== Sorting nexin 7 (Snx7) in Rattus norvegicus ==

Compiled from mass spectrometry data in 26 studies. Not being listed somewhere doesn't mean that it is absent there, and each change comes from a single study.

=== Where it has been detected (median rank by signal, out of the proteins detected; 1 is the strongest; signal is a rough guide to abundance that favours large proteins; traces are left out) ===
cultured neuronal cells — no. 1800 of 6300 (1 study)
medial prefrontal cortex — no. 2200 of 4500 (1 study)
bone marrow mesenchymal stromal cells — no. 2900 of 7300 (1 study)
PC12 cells — no. 2200 of 3600 (1 study)
right atrium — no. 3000 of 5700 (1 study)
hippocampus — no. 3300 of 6800 (4 studies, 2600 to 5200)
kidney tubules — no. 3100 of 5900 (1 study)
neurointermediate lobe of pituitary — no. 3400 of 7400 (2 studies, 2900 to 3900)
lung — no. 3500 of 7600 (2 studies, 3300 to 3600)
kidney — no. 3500 of 7300 (3 studies, 2700 to 3600)
left atrium — no. 3200 of 5600 (1 study)
NR8383 cells — no. 3300 of 6000 (1 study)
glomerulus — no. 3500 of 6200 (1 study)
brain — no. 3400 of 6100 (2 studies, 2700 to 4200)
spinal cord — no. 3600 of 6700 (2 studies, 2400 to 4900)
primitive heart tube — no. 4000 of 7100 (1 study)
frontal cortex — no. 4100 of 6700 (1 study)
right ventricle — no. 3700 of 5300 (1 study)
heart primordium — no. 4300 of 7200 (1 study)
heart — no. 4400 of 6500 (2 studies)
INS-1E cells — no. 6500 of 10000 (1 study)

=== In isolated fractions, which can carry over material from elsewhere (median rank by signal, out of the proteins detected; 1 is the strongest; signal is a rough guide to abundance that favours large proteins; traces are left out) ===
L6 myoblasts, membranes — no. 1700 of 6200 (1 study)

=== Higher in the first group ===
membrane-enriched fraction of rat L6 myoblast cell line differentiated into myotubes; 7-day myotubes vs undifferentiated myoblasts: 1.4-fold (n=3)
neonatal rat ventricular myocytes in culture; Tbx18 transduction vs GFP transduction: 1.3-fold (n=5)

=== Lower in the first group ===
angiotumoroids of primary rat breast tumor cells co-cultured with adipose-derived microvascular fragments in low-attachment culture vs spheroids of primary rat breast tumor cells grown in low-attachment culture; angiotumoroid (tumor cells plus microvascular fragments) vs tumor cell spheroid: 1.6-fold (n=4)

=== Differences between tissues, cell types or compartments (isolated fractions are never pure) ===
heart tissue of rats; left atrium vs left ventricle: 2.4-fold higher (n=3)